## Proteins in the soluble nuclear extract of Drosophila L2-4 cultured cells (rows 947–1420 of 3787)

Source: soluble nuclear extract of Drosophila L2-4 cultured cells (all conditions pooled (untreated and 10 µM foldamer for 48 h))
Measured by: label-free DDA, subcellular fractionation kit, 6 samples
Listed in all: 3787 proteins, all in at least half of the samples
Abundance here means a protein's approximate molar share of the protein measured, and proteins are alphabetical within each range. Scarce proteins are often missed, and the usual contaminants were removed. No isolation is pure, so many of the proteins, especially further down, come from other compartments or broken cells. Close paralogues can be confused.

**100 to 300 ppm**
symbol	protein
Actn	Alpha-actinin, sarcomeric
AGO2	Protein argonaute-2
ALiX	ALG-2 interacting protein X
anon-WO0118547.327	Uncharacterized protein, isoform A
Arl2	ADP-ribosylation factor-like protein 2
ATPsynD	ATP synthase subunit d, mitochondrial
BVR	TA01656p1
CG11334	Methylthioribose-1-phosphate isomerase
CG11779-RB	Mitochondrial import inner membrane translocase subunit TIM44
CG13926	Protein OPI10 homolog
CG15014	THUMP domain-containing protein 1 homolog
CG3209-RA	Glycerol-3-phosphate acyltransferase 4, isoform E
CG4593-RA	Coiled-coil domain-containing protein 25
CG5969	Vacuolar ATPase assembly integral membrane protein VMA21 homolog
CG7601	Dehydrogenase/reductase SDR family protein 7-like
CG8891	Inosine triphosphate pyrophosphatase
CG9112	Reticulocalbin-3
CG9286	Protein BCCIP homolog
CHMP2B	Charged multivesicular body protein 2b
cindr	CIN85 and CD2AP related, isoform C
Cpr	NADPH--cytochrome P450 reductase
CycT	Cyclin-T
Dek	Dek, isoform A
Dmel\CG13901	Protein DPCD
Dmel\CG33523	LP10490p
Dmel\CG3609	Trans-1,2-dihydrobenzene-1,2-diol dehydrogenase
Dmel\CG3909	Uncharacterized protein
Dmel\CG5131	Mitochondrial inner membrane protease ATP23
Dmel\CG5886	GH01188p
Dmel\CG5958	MIP26555p1
Dmel\CG6013	GH10002p
Dmel\CG6180	GH25425p
Dmel\CG6983	Adipose-secreted signaling protein
Dmel\CG7523	Transmembrane protein 192
Dmel\CG9752	Queuosine salvage protein
drk	Growth factor receptor-bound protein 2
Elp6	Elongator complex protein 6
EndoA	Endophilin-A
Fatp	Fatty acid transport protein 1, isoform A
Hcf	Host cell factor
hnRNP	Uncharacterized protein, isoform B
Idh3g	Isocitrate dehydrogenase (NAD(+)) 3 non-catalytic subunit gamma, isoform C
indra	Zinc finger protein indra
Ipo9	Importin-9
Irp-1B	Citrate hydro-lyase
Jra	Transcription factor Jra
kermit	GH21964p
krz	Kurtz arrestin
l(2)09851	Lethal (2) 09851, isoform A
Lis-1	Lissencephaly-1 homolog
LpR1	Lipophorin receptor 1, isoform K
Mitofilin	MICOS complex subunit Mic60
mor	Brahma associated protein 155 kDa
mRpS33	Small ribosomal subunit protein mS33
MSBP	LD12946p
ND-75	NADH-ubiquinone oxidoreductase 75 kDa subunit, mitochondrial
nemy	Glutaminase
Nt5a	5'-nucleotidase domain-containing protein 1
NUCB1	Nucleobindin 1
Nup154	Nuclear pore complex protein Nup154
Nup205	Nuclear pore complex protein Nup205
Nup214	Nuclear pore complex protein Nup214
p24-1	P24-related-1, isoform A
PAPLA1	LD21067p
PIG-S	Phosphatidylinositol glycan anchor biosynthesis class S
Plap	Phospholipase A2 activator protein, isoform A
pod1	Coronin
PpD3	Protein-serine/threonine phosphatase
PSMG1	Proteasome assembly chaperone 1
Ptp61F	Tyrosine-protein phosphatase non-receptor type 61F
pzg	LD15904p
Rbp2	Eukaryotic translation initiation factor 4H1, isoform C
Rcc1	Regulator of chromosome condensation
RpLP0-like	Ribosome assembly factor mrt4
Rpn13	Proteasomal ubiquitin receptor ADRM1 homolog
rush	Pleckstrin homology domain-containing family F member 1 homolog
Sccpdh1	AT14148p
SdhB	Succinate dehydrogenase [ubiquinone] iron-sulfur subunit, mitochondrial
Setd3	Actin-histidine N-methyltransferase
sgg	Protein kinase shaggy
Slbp	Histone RNA hairpin-binding protein
slik	Sterile20-like kinase, isoform F
sni	LD36273p
Spt-I	Serine palmitoyltransferase 1
Ssrp	FACT complex subunit Ssrp1
Stim	Stromal interaction molecule homolog
Tango9	LP09696p
tmod	FI18705p1
Usp7	Ubiquitin carboxyl-terminal hydrolase 7
Vps26	Vacuolar protein sorting-associated protein 26

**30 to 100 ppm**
symbol	protein
26-29-p	26-29kD-proteinase
Aats-pro	Prolyl-tRNA synthetase
Abp1	Drebrin-like protein
AcCoAS	Acetyl-coenzyme A synthetase
Act42A	Actin-42A
Adf1	Transcription factor Adf-1
Adi1	Acireductone dioxygenase
AdSL	Adenylosuccinate lyase
AhcyL1	Adenosylhomocysteinase-like 1
Aladin	Aladin
Alg-2	Apoptosis-linked gene-2
Alg11	GDP-Man:Man(3)GlcNAc(2)-PP-Dol alpha-1,2-mannosyltransferase
alien	COP9 signalosome complex subunit 2
alph	Alphabet, isoform A
alphaSnap	Alpha-soluble NSF attachment protein
anon-35F/36A	NIF3-like protein 1
anon-37B-2	Calcium load-activated calcium channel
anon-EST:Posey113	Uncharacterized protein, isoform B
anon-WO0118547.80	FI21342p1
anon-WO0172774.58	LD47970p
anon2A5	RE28913p
AP-1mu	Adaptor protein complex 1, mu subunit
AP-1sigma	AP complex subunit sigma
AP-2mu	Adaptor protein complex 2, mu subunit, isoform A
Apt1	palmitoyl-protein hydrolase
Ar3	BcDNA.GH10614
arg	Arginase
Arl1	ADP-ribosylation factor-like protein 1
Arl6IP1	ADP-ribosylation factor-like protein 6-interacting protein 1
Ars2	Serrate RNA effector molecule homolog
Art3	Arginine methyltransferase 3, isoform A
asf1	Histone chaperone asf1
Atat	Alpha-tubulin N-acetyltransferase 1
ATPsynCF6	ATP synthase-coupling factor 6, mitochondrial
Atx2	Ataxin-2 homolog
aurA	Aurora kinase
BEAF-32	Boundary element associated factor
beg	Probable malonyl-CoA-acyl carrier protein transacylase, mitochondrial
Bet1	Blocked early in transport 1, isoform A
Bet3	Trafficking protein particle complex subunit
beta-PheRS	Phenylalanine--tRNA ligase beta subunit
borr	Borealin
bsk	Stress-activated protein kinase JNK
bur	Glutamine amidotransferase
bys	Bystin
C1GalTA	Glycoprotein-N-acetylgalactosamine 3-beta-galactosyltransferase 1
CanB2/CanB	Calcineurin subunit B type 2
Cand1	Cullin-associated NEDD8-dissociated protein 1
caz	RNA-binding protein cabeza
Ced-12	Ced-12
ced-6	PTB domain-containing adapter protein ced-6
CG10038	FAM172 family protein homolog CG10038
CG10417	Probable protein phosphatase CG10417
CG10517	Terminal ADP-ribose protein glycohydrolase 2, isoform C
CG10616	Protein odr-4 homolog
CG11076-RA	Uncharacterized protein, isoform D
CG11583	Ribosome biogenesis protein BRX1 homolog
CG12321-RA	Proteasome assembly chaperone 2
CG1307	Probable peptidyl-tRNA hydrolase 2
cg1316	RE70333p
CG13601	Putative OPA3-like protein CG13603
CG1440-RC	Bleomycin hydrolase
CG1542	Probable rRNA-processing protein EBP2 homolog
CG17202	c-Myc-binding protein homolog
CG17528	Serine/threonine-protein kinase CG17528
CG2200	Probable alpha-aspartyl dipeptidase
CG2396	FI03455p
CG2614	eEF1A lysine and N-terminal methyltransferase homolog
CG2909	ADP-ribosylarginine hydrolase CG2909
CG31063	Uridine diphosphate glucose pyrophosphatase NUDT14
CG3364	GH17623p
CG3817	RRP15-like protein
CG5033	Ribosome biogenesis protein BOP1 homolog
CG5484-RB	Protein YIF1
CG5641	Interleukin enhancer-binding factor 2 homolog
CG5721	Armadillo repeat-containing protein 6 homolog
CG7639	SAM50-like protein CG7639
CG8306	Putative fatty acyl-CoA reductase CG8306
CG8728-RA	Alpha-MPP
cib	Ciboulot, isoform A
CK02656	Uncharacterized protein, isoform B
cl	Thioredoxin domain-containing protein 17
cora	Protein 4.1 homolog
COX5A	Cytochrome c oxidase subunit 5A, mitochondrial
COX5B	Cytochrome c oxidase subunit 5B, isoform A
COX7A	Cytochrome c oxidase subunit 7A, mitochondrial
Cp190	Centrosome-associated zinc finger protein Cp190
Cpsf6	Cleavage and polyadenylation specificity factor subunit 6
CPT2	Carnitine palmitoyltransferase 2
crn	Protein crooked neck
crp	Activator protein 4
Cse1	Exportin-2
CSN3	COP9 signalosome complex subunit 3
CSN4	COP9 signalosome complex subunit 4
CSN5	COP9 signalosome subunit 5, isoform B
CSN6	COP9 signalosome complex subunit 6
CSN7	COP9 signalosome complex subunit 7
Csp	DnaJ homolog subfamily C member 5 homolog
Ctf4	WD repeat-containing protein 55 homolog
Cul3	Cullin 3, isoform C
Cul4	Cullin 4, isoform A
CycB	G2/mitotic-specific cyclin-B
cyp33	Peptidyl-prolyl cis-trans isomerase E
Cypl	Peptidyl-prolyl cis-trans isomerase
Dap160	Dynamin associated protein 160, isoform B
DCP1	Decapping protein 1, isoform A
DCTN1-p150	Dynactin subunit 1
Ddx1	ATP-dependent RNA helicase Ddx1
DhpD	Guanine deaminase
Dic1	BcDNA.GH02431
Dis3	Dis3, isoform A
dlg1	Disks large 1 tumor suppressor protein
Dmel\CG10286	GH12023p
Dmel\CG11200	Carbonyl reductase, isoform A
Dmel\CG11771	LD37516p
Dmel\CG11920	FI08810p
Dmel\CG11975	LD32381p
Dmel\CG1309	GH07444p
Dmel\CG13097	U3 small nucleolar ribonucleoprotein protein MPP10
Dmel\CG13603	GH22341p
Dmel\CG13850	GH07286p
Dmel\CG14696	Arrestin_C domain-containing protein
Dmel\CG15012	GEO04055p1
Dmel\CG16753	LD46404p
Dmel\CG17187	DnaJ homolog subfamily C member 17
Dmel\CG17266	Peptidyl-prolyl cis-trans isomerase
Dmel\CG1907	Mitochondrial 2-oxoglutarate/malate carrier protein
Dmel\CG2004	LD10016p
Dmel\CG2246	GH05377p
Dmel\CG32576	Uncharacterized protein, isoform A
Dmel\CG3548	Regulatory protein zeste
Dmel\CG3566	Cytochrome b5
Dmel\CG3663	Isochorismatase domain-containing protein 1
Dmel\CG5290	FI02004p
Dmel\CG5934	GEO08385p1
Dmel\CG6028	GH23390p
Dmel\CG6638	Butyryl-CoA dehydrogenase
Dmel\CG6805	Uncharacterized protein, isoform B
Dmel\CG6962	LD28817p
Dmel\CG7049	FGE-sulfatase domain-containing protein
Dmel\CG7054	GH14779p
Dmel\CG7272	Sugar transporter SWEET
Dmel\CG7800	FI02011p
Dmel\CG7878	RNA helicase
Dmel\CG8199	2-oxoisovalerate dehydrogenase subunit alpha
Dmel\CG8460	Chitinase domain-containing protein 1
Dmel\CG8993	GEO01508p1
Dmel\CG9586	Coiled-coil domain-containing protein 43
Dmel\CG9596	tRNA (adenine(58)-N(1))-methyltransferase non-catalytic subunit TRM6
Dmel\CG9684	Veneno
Dmel\CG9953	Serine protease K12H4.7
DNAlig1	DNA ligase 1
Dpck	Dephospho-CoA kinase
Dph5	Diphthine methyl ester synthase
dre4	FACT complex subunit spt16
drongo	Drongo, isoform I
EG:140G11.5	Thioredoxin domain-containing protein 17
Egm	Complex I assembly factor Egm, mitochondrial
eIF2B-gamma	Eukaryotic translation initiation factor 2B subunit gamma
EloC	Elongin-C
ens	Ensconsin, isoform E
Etf-QO	Electron transfer flavoprotein-ubiquinone oxidoreductase
Fam114A	FI01459p
Fdx2	Adrenodoxin-like protein 2, mitochondrial
Fer1HCH	Ferritin heavy chain
Fnta	Farnesyl transferase alpha, isoform A
fs(1)K10	DNA-binding protein K10
GAA1	Glycosylphosphatidylinositol anchor attachment 1
gammaSnap1	Gamma-soluble NSF attachment protein
Gclm	GCS light chain
Ge-1	Enhancer of mRNA-decapping protein 4 homolog
Gip	Putative hydroxypyruvate isomerase
Glys	Glycogen [starch] synthase
Gmppb	Mannose-1-phosphate guanylyltransferase catalytic subunit beta
Grasp65	Grasp65
gro	Protein groucho
Grx5	Glutaredoxin-related protein 5, mitochondrial
GstE13	Glutathione S transferase E13, isoform A
GstO2	Glutathione S transferase O2, isoform B
hfp	Poly(U)-binding-splicing factor hfp
HINT1	Histidine triad nucleotide binding protein 1, isoform B
Hmgs	3-hydroxy-3-methylglutaryl coenzyme A synthase
how	Protein held out wings
Hrd3	HMG-coA reductase degradation 3, isoform A
hrg	Poly(A) polymerase
hts	Protein hu-li tai shao
icln	Methylosome subunit pICln
Indy	Protein I'm not dead yet
Ipk2	Kinase
Irp-1A	Citrate hydro-lyase
Iswi	Chromatin-remodeling complex ATPase chain Iswi
Karl	Karl, isoform A
kcc	Kazachoc, isoform D
Klc	Kinesin light chain
Kr-h2	Krueppel homolog 2
l(2)37Ce	Dynactin subunit 6
l(2)gl	Lethal(2) giant larvae protein
l(2)k09848	LD47540p
l(2)k09913	Lethal (2) k09913, isoform G
l(2)SH0834	FI06463p
l(3)80Fj	Lethal (3) 80Fj, isoform A
Lamp1	Lysosome-associated membrane glycoprotein 5
Lamtor4	Ragulator complex protein LAMTOR4 homolog
lark	RNA-binding protein lark
larp	La-related protein 1
LD24471	LD24471p
LD45253	GEO11246p1
lig	Protein lingerer
lqf	Liquid facets, isoform G
lva	Protein lava lamp
MAPk-Ak2	MAP kinase-activated protein kinase 2
Mcad	Medium-chain specific acyl-CoA dehydrogenase, mitochondrial
Mccc2	Probable methylcrotonoyl-CoA carboxylase beta chain, mitochondrial
Mcm3	DNA replication licensing factor Mcm3
Mcm5	DNA replication licensing factor Mcm5
Mcm6	DNA replication licensing factor Mcm6
Mcm7	DNA replication licensing factor Mcm7
MED30	Mediator of RNA polymerase II transcription subunit 30
mEFG1	Elongation factor G, mitochondrial
Mettl1	tRNA (guanine-N(7)-)-methyltransferase
Mettl14	N(6)-adenosine-methyltransferase non-catalytic subunit METTL14
mgr	Prefoldin subunit 3
Mic26-27	MICOS complex subunit
mora	Cysteine and histidine-rich domain-containing protein morgana
MRP	Multidrug-Resistance like protein 1, isoform H
mRpL17	39S ribosomal protein L17, mitochondrial
mRpL23	Large ribosomal subunit protein uL23m
mRpL39	Large ribosomal subunit protein mL39
mRpL40	Mitochondrial ribosomal protein L40
mRpL42	Mitochondrial ribosomal protein L42, isoform A
mRpL45	Large ribosomal subunit protein mL45
mRpS22	GH07821p
mRRF1	Ribosome-recycling factor, mitochondrial
Mtch	LD43650p
Mtr4	RNA helicase
Naprt	Nicotinate phosphoribosyltransferase
NAT1	NAT1, isoform D
Naxd	ATP-dependent (S)-NAD(P)H-hydrate dehydratase
ncd	Protein claret segregational
ND-23	NADH dehydrogenase (ubiquinone) 23 kDa subunit
ND-B12	Complex I-B12
ND-B14	Complex I-B14
ND-B16.6	NADH dehydrogenase [ubiquinone] 1 alpha subcomplex subunit 13
ND-B17	Complex I-B17
ND-B22	NADH dehydrogenase [ubiquinone] 1 beta subcomplex subunit 9
Ndc1	Nucleoporin Ndc1
nesd	Protein nessun dorma
Nipsnap	Protein NipSnap
nito	RNA-binding protein spenito
Nmda1	GH12715p
Nnp-1	Ribosomal RNA processing protein 1 homolog
Not3	CCR4-NOT transcription complex subunit 3, isoform A
Nrd1	FI23714p1
Ns1	Guanine nucleotide-binding protein-like 3 homolog
Nsf2	Vesicle-fusing ATPase 2
Nsun2	tRNA (cytosine(34)-C(5))-methyltransferase
Nup133	Nuclear pore complex protein Nup133
Nup160	Nuclear pore complex protein Nup160 homolog
Nup37	Nucleoporin Nup37
Nup44A	Nucleoporin seh1
Nup93-2	Nuclear pore protein
opm	Opossum, isoform A
OstStt3	Dolichyl-diphosphooligosaccharide--protein glycotransferase
p38b	Mitogen-activated protein kinase p38b
Pak3	Non-specific serine/threonine protein kinase
Patr-1	Protein associated with topo II related-1, isoform A
pav	Kinesin-like protein
Pax	Paxillin
pch2	LD24646p
Pdcd4	Programmed cell death protein 4
Pect	CTP:phosphoethanolamine cytidylyltransferase
peng	Protein penguin
Pex14	Peroxisomal membrane protein PEX14
Pfdn2	Probable prefoldin subunit 2
Pgam5	Serine/threonine-protein phosphatase Pgam5, mitochondrial
PhLP3	Phosducin-like protein 3
PIG-B	GPI mannosyltransferase 3
PIG-T	Phosphatidylinositol glycan anchor biosynthesis class T
Pld3	GM01519p
pll	Serine/threonine-protein kinase pelle
PMCA	Calcium-transporting ATPase
Poc1	POC1 centriolar protein homolog
PolA2	DNA polymerase alpha subunit B
Polr1C	DNA-directed RNA polymerases I and III subunit RPAC1
Polr2K	DNA-directed RNA polymerases I, II, and III subunit RPABC4
Pp2B-14D	Serine/threonine-protein phosphatase 2B catalytic subunit 2
pr	6-pyruvoyl tetrahydrobiopterin synthase
Prat	Amidophosphoribosyltransferase
Prim2	DNA primase large subunit
prod	Regulatory protein zeste
Prps	Ribose-phosphate diphosphokinase
psidin	Phagocyte signaling-impaired protein
pths	ATP-dependent RNA helicase DDX47
Pus1	Pseudouridine synthase 1, isoform B
Pym	Partner of Y14 and mago
qkr58E-2	Quaking related 58E-2, isoform A
Rab14	Ras-related protein Rab-14
Rad23	UV excision repair protein RAD23
RanBP3	Ran binding protein 3, isoform B
Rap2l	Small monomeric GTPase
Rb97D	Ribonucleoprotein RB97D
Rbm13	Protein MAK16 homolog
Rheb	GTP-binding protein Rheb homolog
rl	Mitogen-activated protein kinase ERK-A
RnpS1	LD23870p
Rpb8	DNA-directed RNA polymerases I, II, and III subunit RPABC3
Rpi	Ribose-5-phosphate isomerase
RpL24-like	Probable ribosome biogenesis protein RLP24
RpS19b	Small ribosomal subunit protein eS19B
RpS21	Small ribosomal subunit protein eS21
Rrp1	Recombination repair protein 1
Rrp4	Ribosomal RNA-processing protein 4
Rrp5	rRNA biogenesis protein RRP5
Rsf1	RNA-binding protein Rsf1
RtcB	RNA-splicing ligase RtcB homolog
Rtnl1	Reticulon-like protein
Sat	SD26038p
Scamp	Secretory carrier-associated membrane protein
scra	Anillin
scramb2	Phospholipid scramblase
Sec20	IP18173p
Sec24AB	Secretory 24AB, isoform C
Sec31	Secretory 31, isoform A
SH3PX1	Sorting nexin
Sil1	Nucleotide exchange factor Sil1
sip2	LD08056p
slgA	Proline dehydrogenase
SMC2	Structural maintenance of chromosomes protein
smid	Smallminded protein
SpdS	Spermidine synthase, isoform A
spel1	DNA mismatch repair protein spellchecker 1
Sply	Sphingosine-1-phosphate lyase
Spn42Da	IP16419p
Spn42Dc	Serpin 42Dc, isoform A
Srp68	Signal recognition particle subunit SRP68
Srp72	Signal recognition particle subunit SRP72
Ssadh	Succinate-semialdehyde dehydrogenase
ssx	Protein sex-lethal
su(r)	Dihydropyrimidine dehydrogenase
sun	Protein stunted
Synj	Phosphoinositide 5-phosphatase
Syx13	LD27581p
Syx7	LD23667p
tacc	Transforming acidic coiled-coil protein, isoform J
Tango11	Transport and Golgi organization protein 11
Tbce	Tubulin-specific chaperone E
Tep4	Thioester-containing protein 4, isoform B
Tim23	SD19278p
Tom70	FI03495p
TORIP	LD31235p
Tpr2	Tetratricopeptide repeat protein 2
tral	GH08269p
Trmt112	Multifunctional methyltransferase subunit TRM112-like protein
Trp1	Translocation protein SEC62
Ts	Thymidylate synthase
twin	Poly(A)-specific ribonuclease
tws	Protein phosphatase PP2A 55 kDa regulatory subunit
TyrRS-m	Tyrosine--tRNA ligase, mitochondrial
UbcE2M	Nedd8-conjugating enzyme UbcE2M
Unr	RNA-binding protein Unr
Uqcc1	Ubiquinol-cytochrome c reductase complex assembly factor 1
Usp39	Ubiquitin carboxyl-terminal hydrolase 39
Vamp7	Vesicle-associated membrane protein 7
veli	Protein lin-7 homolog
Vha100-1	V-type proton ATPase subunit a
Vha100-2	V-type proton ATPase subunit a
Vha16-1	V-type proton ATPase 16 kDa proteolipid subunit c
VhaAC39-1	V-type proton ATPase subunit d 1
vig	LD07162p
vimar	GTPase-GDP dissociation stimulator vimar
vkg	Viking, isoform A
vlc	RE52822p
Vps24	GH14561p
Vps35	Vacuolar protein sorting-associated protein 35
Vps60	Charged multivesicular body protein 5
Vta1	Vacuolar protein sorting-associated protein VTA1 homolog
wdb	Serine/threonine protein phosphatase 2A regulatory subunit
Wdfy2	LD41958p
Wdr82	WD repeat-containing protein 82
wds	Protein will die slowly
wol	Dolichyl-phosphate beta-glucosyltransferase
Wrb	AT11343p
Yip1d1	Protein YIPF
ZnT63C	LD22804p